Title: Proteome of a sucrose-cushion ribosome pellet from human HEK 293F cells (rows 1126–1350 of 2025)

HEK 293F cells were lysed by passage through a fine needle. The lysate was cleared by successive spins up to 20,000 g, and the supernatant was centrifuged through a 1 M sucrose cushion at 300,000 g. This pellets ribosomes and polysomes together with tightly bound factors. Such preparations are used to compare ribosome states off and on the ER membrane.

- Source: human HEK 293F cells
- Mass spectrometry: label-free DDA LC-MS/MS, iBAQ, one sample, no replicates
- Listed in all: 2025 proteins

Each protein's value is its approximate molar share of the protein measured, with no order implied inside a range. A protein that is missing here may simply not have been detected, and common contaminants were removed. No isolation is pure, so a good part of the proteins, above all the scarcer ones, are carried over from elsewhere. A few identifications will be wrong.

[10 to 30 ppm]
- ABHD10 [Q9NUJ1] — annotated in: mitochondrion
- ACOX1 [Q15067] — annotated in: peroxisome
- ACSL4 [O60488] — annotated in: mitochondrion and peroxisome
- ACTR1A [P61163] — annotated in: cytoplasm and cytoskeleton
- ADPGK [Q9BRR6] — annotated in: secreted
- AFDN [P55196] — annotated in: cell junction and adherens junction
- AKR1A1 [P14550] — annotated in: cytoplasm and cytosol
- ALCAM [Q13740] — annotated in: cell membrane and cell projection
- ALDH6A1 [Q02252] — annotated in: mitochondrion
- ALKBH5 [Q6P6C2] — annotated in: nucleus
- ANXA4 [P09525] — annotated in: zymogen granule membrane
- AP1B1 [Q10567] — annotated in: Golgi and cytoplasmic vesicle
- AP2M1 [Q96CW1] — annotated in: cell membrane and membrane
- AP3S1 [Q92572] — annotated in: Golgi and cytoplasmic vesicle membrane
- APPL1 [Q9UKG1] — annotated in: early endosome membrane and nucleus
- ARFIP1 [P53367] — annotated in: Golgi
- ARL3 [P36405] — annotated in: Golgi and cytoplasm
- ATIC [P31939] — annotated in: cytoplasm and cytosol
- ATPAF1 [Q5TC12] — annotated in: mitochondrion
- BAZ1B [Q9UIG0] — annotated in: nucleus
- BCKDHA [P12694] — annotated in: mitochondrion
- BCLAF1 [Q9NYF8] — annotated in: cytoplasm and nucleus
- BRAP [Q7Z569] — annotated in: cytoplasm
- BRIX1 [Q8TDN6] — annotated in: nucleus and nucleolus
- BYSL [Q13895] — annotated in: cytoplasm and nucleus
- CAAP1 [Q9H8G2]
- CAB39 [Q9Y376] — annotated in: cytoplasm
- CACHD1 [Q5VU97] — annotated in: membrane
- CAND1 [Q86VP6] — annotated in: cytoplasm and nucleus
- CAPZA2 [P47755]
- CASC3 [O15234] — annotated in: cytoplasm and perinuclear region
- CAST [P20810]
- CCDC18/KIF5C [Q5T9S5] — annotated in: cytoplasm and cytoskeleton
- CDC37 [Q16543] — annotated in: cytoplasm
- CDC42BPA [Q5VT25] — annotated in: cytoplasm and cell projection
- CDV3 [Q9UKY7] — annotated in: cytoplasm
- CELF2 [O95319] — annotated in: nucleus and cytoplasm
- CEP170 [Q5SW79] — annotated in: cytoplasm and cytoskeleton
- CIAO2B [Q9Y3D0] — annotated in: nucleus and cytoplasm
- COPS8 [Q99627] — annotated in: cytoplasm and nucleus
- CRK [P46108] — annotated in: cytoplasm and cell membrane
- CRYZ [Q08257] — annotated in: cytoplasm
- CSRP1 [P21291] — annotated in: nucleus
- CTSL [P07711] — annotated in: lysosome and apical cell membrane
- DCTN1 [Q14203] — annotated in: cytoplasm and cytoskeleton
- DDX18 [Q9NVP1] — annotated in: nucleus and nucleolus
- DDX41 [Q9UJV9] — annotated in: nucleus and cytoplasm
- DDX52 [Q9Y2R4] — annotated in: nucleus and nucleolus
- DDX56 [Q9NY93] — annotated in: nucleus and nucleolus
- DFFA [O00273] — annotated in: cytoplasm
- DHRS7 [Q9Y394] — annotated in: endoplasmic reticulum
- DNAJB6 [O75190] — annotated in: cytoplasm and perinuclear region
- DNAJC21 [Q5F1R6] — annotated in: cytoplasm and nucleus
- DNMT1 [P26358] — annotated in: nucleus
- DRG2 [P55039] — annotated in: nucleus and cytoplasm
- DUS2 [Q9NX74] — annotated in: cytoplasm and endoplasmic reticulum
- DYNC1LI1 [Q9Y6G9] — annotated in: cytoplasm and chromosome
- DYNC2LI1 [Q8TCX1] — annotated in: Golgi and cytoplasm
- EHHADH [Q08426] — annotated in: peroxisome
- EIF2B2 [P49770] — annotated in: cytoplasm and cytosol
- EIF5 [P55010] — annotated in: cytoplasm
- ELOA [Q14241] — annotated in: nucleus
- EPHX1 [P07099] — annotated in: microsome membrane and endoplasmic reticulum
- EXOSC5 [Q9NQT4] — annotated in: nucleus and nucleolus
- EXOSC6 [Q5RKV6] — annotated in: cytoplasm and nucleus
- FADS2 [O95864] — annotated in: endoplasmic reticulum
- FAM136A [Q96C01]
- FAM193A [P78312]
- FLNB [O75369] — annotated in: cytoplasm and cell cortex
- FYTTD1 [Q96QD9] — annotated in: nucleus and nucleoplasm
- GADD45GIP1 [Q8TAE8] — annotated in: mitochondrion and nucleus
- GALK1 [P51570]
- GCDH [Q92947] — annotated in: mitochondrion
- GCLC [P48506]
- GCLM [P48507]
- GNAI1 [P63096] — annotated in: nucleus and cytoplasm
- GNAI2 [P04899] — annotated in: cytoplasm and cytoskeleton
- GNPDA1 [P46926] — annotated in: cytoplasm
- GSK3A [P49840]
- GTPBP10 [A4D1E9] — annotated in: nucleus and nucleolus
- HABP4 [Q5JVS0] — annotated in: nucleus and cytoplasm
- HACL1 [Q9UJ83] — annotated in: peroxisome
- HAUS6 [Q7Z4H7] — annotated in: cytoplasm and cytoskeleton
- HECA [Q9UBI9]
- HIGD2A [Q9BW72] — annotated in: mitochondrion
- HLCS [P50747] — annotated in: cytoplasm and mitochondrion
- HMOX2 [P30519] — annotated in: microsome membrane and endoplasmic reticulum
- HSDL2 [Q6YN16] — annotated in: peroxisome and mitochondrion
- HSP90AB4P [Q58FF6] — annotated in: cytoplasm
- HSPA13 [P48723] — annotated in: microsome and endoplasmic reticulum
- HSPH1 [Q92598] — annotated in: cytoplasm
- IK [Q13123] — annotated in: nucleus and nucleoplasm
- INA [Q16352]
- IPO7 [O95373] — annotated in: cytoplasm and nucleus
- ISOC1 [Q96CN7]
- ISOC2 [Q96AB3] — annotated in: cytoplasm and nucleus
- ITPA [Q9BY32] — annotated in: cytoplasm
- KIN [O60870] — annotated in: nucleus and cytoplasm
- KPNA1 [P52294] — annotated in: cytoplasm and nucleus
- L1RE1 [Q9UN81] — annotated in: nucleus and nucleolus
- LAMP1 [P11279] — annotated in: lysosome and endosome membrane
- LASP1 [Q14847] — annotated in: cytoplasm and cell cortex
- LIN7C/LIN7A [Q9NUP9] — annotated in: cell membrane and basolateral cell membrane
- LSM4 [Q9Y4Z0] — annotated in: nucleus
- LSR [Q86X29] — annotated in: cell membrane and cell junction
- LUZP4 [Q9P127] — annotated in: nucleus and cytoplasm
- MACROH2A1 [O75367] — annotated in: nucleus and chromosome
- MAGT1 [Q9H0U3] — annotated in: cell membrane and endoplasmic reticulum
- MANEA [Q5SRI9] — annotated in: Golgi
- MAP7D3 [Q8IWC1] — annotated in: cytoplasm and cytoskeleton
- MMAB [Q96EY8] — annotated in: mitochondrion
- MORF4L1 [Q9UBU8] — annotated in: nucleus
- MPG [P29372] — annotated in: cytoplasm and mitochondrion
- MRE11 [P49959] — annotated in: nucleus and chromosome
- MRPL13 [Q9BYD1] — annotated in: mitochondrion
- MRPL28 [Q13084] — annotated in: mitochondrion
- MRPL3 [P09001] — annotated in: mitochondrion
- MRPS35 [P82673] — annotated in: mitochondrion
- MYO1B [O43795]
- MYO6 [Q9UM54] — annotated in: Golgi and nucleus
- NAA50 [Q9GZZ1] — annotated in: cytoplasm and nucleus
- NAXE [Q8NCW5] — annotated in: mitochondrion and secreted
- NCAPD2 [Q15021] — annotated in: nucleus and cytoplasm
- NCAPG [Q9BPX3] — annotated in: nucleus and cytoplasm
- NCAPH [Q15003] — annotated in: nucleus and cytoplasm
- NCKAP5 [O14513]
- NCR3LG1 [Q68D85] — annotated in: cell membrane
- NDUFAF2 [Q8N183] — annotated in: mitochondrion
- NDUFAF4 [Q9P032] — annotated in: mitochondrion and membrane
- NDUFAF7 [Q7L592] — annotated in: mitochondrion
- NELFA [Q9H3P2] — annotated in: nucleus
- NME7 [Q9Y5B8] — annotated in: cytoplasm and cytoskeleton
- NOB1 [Q9ULX3] — annotated in: nucleus
- NOP16 [Q9Y3C1] — annotated in: nucleus and nucleolus
- NOPCHAP1 [Q8N5I9] — annotated in: nucleus
- NOSIP [Q9Y314] — annotated in: cytoplasm and nucleus
- NPM3 [O75607] — annotated in: nucleus and nucleolus
- NSUN5 [Q96P11] — annotated in: nucleus and nucleolus
- NT5DC1 [Q5TFE4]
- NUCB2 [P80303] — annotated in: Golgi and membrane
- OGFOD3 [Q6PK18] — annotated in: membrane
- OTUD4 [Q01804] — annotated in: cytoplasm and nucleus
- PAFAH1B1 [P43034] — annotated in: cytoplasm and cytoskeleton
- PAK4 [O96013] — annotated in: cytoplasm
- PARP9 [Q8IXQ6] — annotated in: cytoplasm and cytosol
- PARVA [Q9NVD7] — annotated in: cell junction and focal adhesion
- PCMT1 [P22061] — annotated in: cytoplasm and cytosol
- PGLS [O95336] — annotated in: cytoplasm
- PGRMC2 [O15173] — annotated in: membrane and nucleus
- PHPT1 [Q9NRX4] — annotated in: cytoplasm
- PIGG [Q5H8A4] — annotated in: endoplasmic reticulum
- PITHD1 [Q9GZP4] — annotated in: cytoplasm
- PLEKHA5 [Q9HAU0] — annotated in: cytoplasm
- PLRG1 [O43660] — annotated in: nucleus
- PNN [Q9H307] — annotated in: nucleus and cell junction
- POFUT2 [Q9Y2G5] — annotated in: endoplasmic reticulum and Golgi
- PPIE [Q9UNP9] — annotated in: nucleus
- PPIL3 [Q9H2H8]
- PRPF38B [Q5VTL8] — annotated in: nucleus
- PRPS1 [P60891]
- PRPSAP2 [O60256]
- PRRC2B [Q5JSZ5]
- PRXL2A [Q9BRX8] — annotated in: cytoplasm and secreted
- PSAP [P07602] — annotated in: lysosome and secreted
- PSMC1 [P62191] — annotated in: cytoplasm and nucleus
- PSMC6 [P62333] — annotated in: cytoplasm and nucleus
- PSMD13 [Q9UNM6]
- PUM2 [Q8TB72] — annotated in: cytoplasm and cytoplasmic granule
- RAB11FIP1 [Q6WKZ4] — annotated in: recycling endosome and cytoplasmic vesicle
- RANBP9 [Q96S59] — annotated in: cytoplasm and nucleus
- RAVER1 [Q8IY67] — annotated in: nucleus and cytoplasm
- RBM22 [Q9NW64] — annotated in: nucleus and cytoplasm
- RCCD1 [A6NED2] — annotated in: chromosome
- RHOT1 [Q8IXI2] — annotated in: mitochondrion
- RPA1 [P27694] — annotated in: nucleus and pml body
- RPP40 [O75818] — annotated in: nucleus and nucleolus
- RRP7A [Q9Y3A4] — annotated in: nucleus and nucleolus
- SCAF4 [O95104] — annotated in: nucleus
- SELENOF [O60613] — annotated in: endoplasmic reticulum
- SEPTIN6 [Q14141] — annotated in: cytoplasm and cytoskeleton
- SF3B4 [Q15427] — annotated in: nucleus
- SHMT1 [P34896] — annotated in: cytoplasm
- SKP1 [P63208]
- SLC16A1 [P53985] — annotated in: cell membrane and basolateral cell membrane
- SLC39A7 [Q92504] — annotated in: endoplasmic reticulum and Golgi
- SMU1 [Q2TAY7] — annotated in: cytoplasm and nucleus
- SMYD5 [Q6GMV2] — annotated in: cytoplasm
- SNX3 [O60493] — annotated in: early endosome and cytoplasmic vesicle
- SNX6 [Q9UNH7] — annotated in: early endosome and early endosome membrane
- SOAT1 [P35610] — annotated in: endoplasmic reticulum
- SPTBN1 [Q01082] — annotated in: cytoplasm and cytoskeleton
- SQLE [Q14534] — annotated in: microsome membrane and endoplasmic reticulum
- SRP54 [P61011] — annotated in: nucleus and cytoplasm
- STRBP [Q96SI9] — annotated in: cytoplasm
- STX6 [O43752] — annotated in: Golgi and recycling endosome membrane
- STX8 [Q9UNK0] — annotated in: membrane
- TANC2 [Q9HCD6] — annotated in: cell projection and dendritic spine
- TBCE [Q15813] — annotated in: cytoplasm and cytoskeleton
- THOC1 [Q96FV9] — annotated in: nucleus and nucleoplasm
- THRAP3 [Q9Y2W1] — annotated in: nucleus and nucleoplasm
- TMEM14C [Q9P0S9] — annotated in: mitochondrion
- TMEM245 [Q9H330] — annotated in: membrane
- TMEM33 [P57088] — annotated in: endoplasmic reticulum and melanosome
- TMEM43 [Q9BTV4] — annotated in: endoplasmic reticulum and nucleus
- TRA2A [Q13595] — annotated in: nucleus
- TRIM27 [P14373] — annotated in: nucleus and cytoplasm
- TSN [Q15631] — annotated in: cytoplasm and nucleus
- TSNAX [Q99598] — annotated in: cytoplasm and perinuclear region
- TTC38 [Q5R3I4]
- TYMS [P04818] — annotated in: nucleus and cytoplasm
- UBA5 [Q9GZZ9] — annotated in: cytoplasm and nucleus
- UBE3A [Q05086] — annotated in: cytoplasm and nucleus
- UCK2 [Q9BZX2]
- UFC1 [Q9Y3C8]
- VARS2 [B7ZL25]
- VPS26A [O75436] — annotated in: cytoplasm and endosome membrane
- WAC [Q9BTA9] — annotated in: nucleus
- WASF2 [Q9Y6W5] — annotated in: cytoplasm and cytoskeleton
- WDR1 [O75083] — annotated in: cytoplasm and cytoskeleton
- WDR3 [Q9UNX4] — annotated in: nucleus and nucleolus
- WDR82 [Q6UXN9] — annotated in: nucleus and chromosome
- XRCC4 [Q13426] — annotated in: nucleus and chromosome
- YKT6 [O15498] — annotated in: cytoplasm and cytosol
- YWHAH [Q04917]
- ZNF326 [Q5BKZ1] — annotated in: nucleus